## GOLPH3L – Golgi phosphoprotein 3-like in Homo sapiens [Q9H4A5] (entries 1 to 217 of 435)

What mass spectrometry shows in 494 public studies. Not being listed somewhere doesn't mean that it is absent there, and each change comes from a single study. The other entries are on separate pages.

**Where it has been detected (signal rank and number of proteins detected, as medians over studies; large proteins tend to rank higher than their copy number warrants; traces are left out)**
- 2-cell embryo; rank 710 of 6100 (1 study)
- germinal vesicle oocytes; rank 750 of 6000 (1 study)
- pancreatic stroma; rank 1300 of 5300 (1 study)
- transplanted colon organoids; rank 1300 of 4700 (1 study)
- colon goblet cells; rank 1600 of 6800 (1 study)
- Calu-3 cells (Homo sapiens with Severe acute respiratory syndrome coronavirus 2); rank 1700 of 7400 (3 studies, 1600 to 3100)
- exocrine pancreas parenchyma; rank 1600 of 5900 (1 study)
- prostate tumor xenograft; rank 900 of 1500 (1 study)
- AMO-1 cells; rank 1500 of 3900 (2 studies, 1300 to 1600)
- pluripotent stem cells; rank 1800 of 5600 (1 study)
- aortic endothelial cells; rank 2300 of 8600 (1 study)
- EA.hy926 cells; rank 2300 of 7900 (2 studies, 2100 to 2400)
- RPMI-8226 cells; rank 2000 of 6200 (2 studies, 1700 to 2300)
- bone marrow plasma cells; rank 1800 of 4900 (2 studies, 1700 to 1900)
- ERα-CALUX cells; rank 1800 of 4700 (1 study)
- hESC-derived organoids; rank 2300 of 7200 (1 study)
- prostate cancer organoids; rank 2300 of 7100 (1 study)
- lung endothelial cells; rank 2500 of 8500 (1 study)
- oocytes; rank 1200 of 1900 (1 study)
- blastocyst; rank 2100 of 5800 (1 study)
- OPM-2 cells; rank 2500 of 8100 (1 study)
- brain endothelial cells; rank 2500 of 8500 (1 study)
- MFM223 and MDA-MB-231 cells; rank 2300 of 6900 (1 study)
- kidney endothelial cells; rank 2600 of 8500 (1 study)
- PC-3 cells; rank 2400 of 7200 (6 studies, 1600 to 3300)
- KM12SM cells; rank 2300 of 6700 (1 study)
- blood outgrowth endothelial cells; rank 2600 of 8300 (1 study)
- mobilized peripheral blood CD34+ cells; rank 2600 of 8300 (1 study)
- rectal cancer; rank 1800 of 4000 (1 study)
- trophectoderm-like cells; rank 2700 of 8600 (1 study)
- 1BR3-hTERT cells; rank 2600 of 7400 (1 study)
- Flp-In 293 cells; rank 2600 of 7700 (1 study)
- NT2-D1 cells; rank 2100 of 4800 (1 study)
- mammary epithelial and breast cancer cell lines; rank 2000 of 4300 (1 study)
- cardiac endothelial cells; rank 2800 of 8400 (1 study)
- NCI-H1568 cells; rank 2600 of 7200 (1 study)
- KM12C cells; rank 2500 of 6800 (1 study)
- colon mucosa; rank 1900 of 3700 (4 studies, 1400 to 2300)
- liver endothelial cells; rank 2800 of 8400 (1 study)
- SEM cells; rank 2800 of 8100 (1 study)
- MCF-7 cells; rank 2300 of 5400 (23 studies, middle half 1900 to 3000)
- THP-1 cells; rank 2400 of 6000 (9 studies, middle half 2200 to 2900)
- intestinal organoid monolayers (Homo sapiens with microbial community); rank 2500 of 6300 (1 study)
- T-ALL cells; rank 2800 of 7500 (1 study)
- QBI-293 cells; rank 2700 of 7000 (1 study)
- dermal lymphatic endothelial cells; rank 2200 of 4600 (1 study)
- articular chondrocytes; rank 2800 of 7200 (1 study)
- LM3 cells; rank 2400 of 5300 (1 study)
- Merkel cell carcinoma xenograft tumor (Homo sapiens with Mus musculus); rank 3400 of 11000 (1 study)
- cholangiocytes; rank 2800 of 7500 (1 study)
- SW1463 cells; rank 3100 of 8600 (1 study)
- LNCaP AI cells; rank 2700 of 6700 (1 study)
- A431 cells; rank 3000 of 7900 (3 studies, 2500 to 3300)
- soleus muscle; rank 2500 of 5800 (1 study)
- GP2d cells; rank 2600 of 6200 (1 study)
- cartilage chondrocytes; rank 1900 of 3100 (1 study)
- DLD-1 cells; rank 3200 of 8900 (3 studies, 2600 to 3800)
- NALM-6 cells; rank 3000 of 8100 (1 study)
- exocrine pancreas; rank 2600 of 5800 (2 studies, 2500 to 2600)
- pancreatic islets; rank 2600 of 5800 (2 studies, 2300 to 2900)
- LP-1 cells; rank 3100 of 8100 (1 study)
- breast tumor; rank 2800 of 6700 (1 study)
- ovarian clear cell carcinoma cells; rank 2700 of 6100 (1 study)
- H441 cells; rank 3000 of 7700 (2 studies, 2300 to 3800)
- pancreas; rank 2700 of 6200 (3 studies, 1200 to 2800)
- colorectal tumor; rank 2700 of 6100 (3 studies, 2300 to 2800)
- prostate cancer cells; rank 3400 of 9600 (1 study)
- MRC-5 cells; rank 2700 of 5900 (1 study)
- 22Rv1 cells; rank 2900 of 6700 (3 studies, 1600 to 3900)
- bone marrow mesenchymal stem cells; rank 2600 of 5500 (2 studies, 950 to 4200)
- colon; rank 2300 of 4400 (5 studies, 1100 to 3100)
- intestinal epithelial cell monolayers; rank 2600 of 5500 (1 study)
- SK-MEL-28 cells; rank 3600 of 11000 (1 study)
- lung tumor; rank 2800 of 6600 (3 studies, 2700 to 3600)
- esophagus; rank 2700 of 5800 (3 studies, 1900 to 3000)
- MRC-5 cells (Homo sapiens with Simian adenovirus Y25 with Severe acute respiratory syndrome coronavirus 2); rank 2700 of 5900 (1 study)
- NCI-H1975 cells; rank 3100 of 7900 (1 study)
- A-498 cells; rank 3000 of 7400 (1 study)
- KMS-34 cells; rank 2400 of 4700 (1 study)
- OE19 cells; rank 2000 of 3200 (1 study)
- LS174T cells; rank 2800 of 6000 (1 study)
- adrenal gland; rank 3000 of 6900 (2 studies, 2900 to 3000)
- LNCaP cells; rank 2900 of 6600 (3 studies, 2100 to 3300)
- BT-549 cells; rank 3000 of 7000 (3 studies, 2500 to 4600)
- induced pluripotent stem cells; rank 3200 of 7800 (12 studies, middle half 2400 to 3400)
- leukemic stem/progenitor cells; rank 3200 of 7800 (1 study)
- HCCLM3 cells; rank 2800 of 5800 (1 study)
- colon organoids; rank 3200 of 7500 (1 study)
- lymphoma cell lines; rank 3500 of 9100 (1 study)
- jejunal enterocytes; rank 2900 of 6200 (1 study)
- JJN-3 cells; rank 3400 of 8400 (1 study)
- colorectal adenoma; rank 2700 of 5200 (2 studies, 2400 to 3000)
- HCT-15 cells; rank 2800 of 5900 (2 studies, 2800 to 2900)
- granulosa cells; rank 2800 of 5700 (1 study)
- stem cell-derived islets; rank 2600 of 4700 (1 study)
- NCI-H929 cells; rank 3400 of 8500 (1 study)
- UT-7 cells; rank 2900 of 5900 (1 study)
- nasal mucosa; rank 2400 of 4000 (1 study)
- HT-1080 cells; rank 3400 of 8200 (3 studies, 3400 to 6000)
- pancreatic tumor; rank 3500 of 8200 (2 studies, 3000 to 3900)
- HMC3 cells; rank 3400 of 8100 (2 studies, 3000 to 3800)
- OKF6/TERT1 cells; rank 2500 of 4100 (1 study)
- AC16 cells; rank 3100 of 6500 (2 studies, 3000 to 3200)
- TEX cells; rank 3200 of 6800 (1 study)
- RERF-LC-KJ cells; rank 2200 of 3300 (1 study)
- luminal progenitor cells; rank 2900 of 5800 (1 study)
- fibroblasts (Homo sapiens with Human betaherpesvirus 5); rank 3200 of 6900 (1 study)
- HUVEC; rank 3600 of 8500 (3 studies, 2400 to 4000)
- BeWo b30 cells; rank 2500 of 4000 (1 study)
- SW1990 cells; rank 3300 of 7000 (1 study)
- embryonic stem cells; rank 3500 of 8100 (4 studies, 3000 to 5200)
- embryoid bodies; rank 3300 of 7200 (1 study)
- hematopoietic stem cells; rank 2300 of 3500 (1 study)
- HEK293T cells; rank 3200 of 6700 (24 studies, middle half 2200 to 3900)
- PL-21 cells; rank 3000 of 5700 (1 study)
- cancer cell lines; rank 3300 of 6900 (2 studies, 2400 to 4200)
- T47D cells; rank 2900 of 5600 (5 studies, 1800 to 3800)
- SaOS-2 cells; rank 2900 of 5400 (2 studies, 2200 to 3600)
- SNU-C5 cells (Homo sapiens with Escherichia coli); rank 3800 of 9100 (1 study)
- jejunal mucosa; rank 3200 of 6400 (1 study)
- RKO cells; rank 3300 of 7000 (5 studies, 2100 to 4000)
- foreskin fibroblasts; rank 3400 of 7200 (1 study)
- bronchial epithelial cells; rank 2400 of 3700 (1 study)
- Ishikawa cells; rank 3300 of 6800 (1 study)
- platelets; rank 2400 of 3500 (3 studies, 1600 to 2600)
- Kasumi-1 cells; rank 2600 of 4200 (3 studies, 1400 to 3800)
- MM.1S cells; rank 3100 of 5900 (7 studies, 2100 to 3900)
- HT-29 cells; rank 3500 of 7500 (5 studies, 2200 to 4000)
- iPSC-derived cardiomyocyte differentiation culture; rank 2700 of 4400 (1 study)
- OVCAR-3 cells; rank 3700 of 8700 (2 studies, 3300 to 4100)
- ABC-1 cells; rank 2300 of 3300 (1 study)
- lung; rank 4000 of 9800 (2 studies, 3600 to 4400)
- OVCAR-8 cells; rank 3100 of 6000 (1 study)
- colon cancer cells; rank 3200 of 6100 (1 study)
- pericytes (Homo sapiens with Human immunodeficiency virus 1 with Severe acute respiratory syndrome coronavirus 2); rank 3300 of 6500 (1 study)
- K562 cells; rank 3400 of 6900 (14 studies, middle half 3300 to 4000)
- SNU-C5 cells; rank 3600 of 8000 (1 study)
- Ramos cells; rank 3000 of 5500 (4 studies, 2600 to 3600)
- LS180 cells; rank 4200 of 11000 (1 study)
- Capan-2 cells; rank 2900 of 4900 (1 study)
- cultured adipocytes; rank 3200 of 6000 (1 study)
- MDA-MB-468 cells; rank 3700 of 8200 (2 studies, 3600 to 3800)
- renal proximal tubular epithelial cells; rank 3600 of 7500 (1 study)
- pericytes (Homo sapiens with Severe acute respiratory syndrome coronavirus 2); rank 3300 of 6500 (1 study)
- bone marrow stromal stem cells; rank 2500 of 3700 (1 study)
- A549 cells; rank 3600 of 7300 (15 studies, middle half 3000 to 4100)
- urothelial cells (Homo sapiens with BK polyomavirus); rank 3600 of 7500 (1 study)
- pelvis; rank 3100 of 5400 (1 study)
- SNU-387 cells; rank 3300 of 6300 (2 studies, 2400 to 4200)
- patient-derived tumoroids; rank 3400 of 6600 (1 study)
- MCF7 and T47D cells; rank 3600 of 7400 (1 study)
- urothelial cells; rank 3600 of 7500 (1 study)
- HEK293 cells; rank 3500 of 7200 (25 studies, middle half 3300 to 4000)
- renal proximal tubular epithelial cells (Homo sapiens with BK polyomavirus); rank 3600 of 7500 (1 study)
- NCI-H660 cells; rank 4100 of 9500 (1 study)
- HCT116 cells; rank 3400 of 6700 (15 studies, middle half 2900 to 3900)
- CD4+ CAR-T cells; rank 3000 of 5100 (1 study)
- skin fibroblasts; rank 3600 of 7300 (2 studies, 3000 to 4200)
- coronary artery smooth muscle cells; rank 2700 of 4000 (1 study)
- proximal tubular epithelial cells; rank 3400 of 6400 (1 study)
- endothelial cells; rank 2800 of 4300 (1 study)
- 1321N1 cells; rank 4400 of 11000 (1 study)
- iPSC-derived cardiomyocytes; rank 3900 of 8600 (2 studies, 3400 to 4500)
- A375 cells; rank 3700 of 7400 (6 studies, 2500 to 4200)
- EGI-1 cells; rank 3200 of 5800 (1 study)
- Huh7 cells; rank 3700 of 7700 (6 studies, 2100 to 4600)
- stem cell-derived cerebral organoids; rank 3200 of 5600 (1 study)
- BT-20 cells; rank 3300 of 6000 (2 studies, 2400 to 4200)
- SK-BR-3 cells; rank 3200 of 5600 (1 study)
- PSN1 cells; rank 4000 of 8900 (1 study)
- DAOY cells; rank 3300 of 5900 (2 studies)
- MDA-MB-231 cells; rank 3500 of 6700 (10 studies, middle half 3000 to 4100)
- BJ-5ta cells; rank 3400 of 6400 (1 study)
- HEK293 Flp-In cells; rank 3900 of 8400 (1 study)
- vertebra bone marrow; rank 3200 of 5400 (1 study)
- KM12 cells; rank 3500 of 6700 (1 study)
- IMR-90 cells; rank 3700 of 7500 (1 study)
- AGS cells; rank 3100 of 5300 (3 studies, 2600 to 3300)
- OECM-1 cells; rank 3600 of 6700 (1 study)
- peripheral blood mononuclear cells; rank 3500 of 6500 (2 studies)
- NCI-H292 cells; rank 3400 of 6000 (1 study)
- THP-1 macrophages; rank 3300 of 5500 (3 studies, 2800 to 4200)
- Jurkat cells; rank 3800 of 7500 (7 studies, 3100 to 4400)
- skin; rank 3200 of 5200 (1 study)
- N/TERT-1 keratinocytes; rank 3700 of 6900 (1 study)
- cultured breast cell line; rank 3700 of 6900 (1 study)
- U2OS cells; rank 4000 of 8300 (4 studies, 2900 to 5200)
- ovarian tumor; rank 3800 of 7300 (3 studies, 2700 to 5000)
- enteroids; rank 3500 of 6300 (1 study)
- RCC4 cells; rank 3500 of 6300 (1 study)
- cultured cancer cells; rank 4100 of 8300 (1 study)
- mesenchymal stem cells; rank 3700 of 6900 (2 studies, 3600 to 3700)
- dermal fibroblasts; rank 3400 of 5800 (6 studies, 1100 to 4100)
- HK-2 cells; rank 3000 of 4600 (2 studies, 3000 to 3100)
- endothelial colony forming cells; rank 4100 of 8300 (1 study)
- DU145 cells; rank 3500 of 6000 (1 study)
- U937 cells; rank 3600 of 6400 (3 studies, 1600 to 3900)
- peripheral blood AML blasts; rank 3300 of 5500 (1 study)
- SET-2 cells; rank 3500 of 5900 (1 study)
- A2780 cells; rank 3900 of 7600 (2 studies, 3600 to 4300)
- U-87 MG cells; rank 4000 of 7900 (2 studies, 3800 to 4200)
- HAP1 cells; rank 3900 of 7200 (8 studies, middle half 3600 to 4100)
- LM2 cells; rank 3900 of 7400 (1 study)
- GAMG cells; rank 3800 of 7000 (2 studies, 2800 to 4800)
- PANC-1 cells; rank 4100 of 8200 (2 studies, 3900 to 4300)
- 143B cells; rank 3100 of 4500 (1 study)
- SW480 cells; rank 3800 of 6900 (5 studies, 2000 to 4400)
- OV81.2 cells; rank 3900 of 7200 (1 study)
- hTERT RPE-1 cells; rank 4100 of 7800 (2 studies, 3300 to 4900)
- EOL-1 cells; rank 3500 of 5900 (1 study)
- pelvis bone marrow; rank 3400 of 5500 (1 study)
- skin organoid epidermis; rank 3900 of 7100 (1 study)
- substantia nigra; rank 3300 of 5000 (2 studies, 3000 to 3600)
- HepG2 cells; rank 4200 of 8200 (9 studies, middle half 3900 to 4900)
- Flp-In T-REx 293 cells; rank 4200 of 8300 (1 study)
- PLB-985 cells; rank 3600 of 5900 (1 study)
- melanoma; rank 4000 of 7300 (1 study)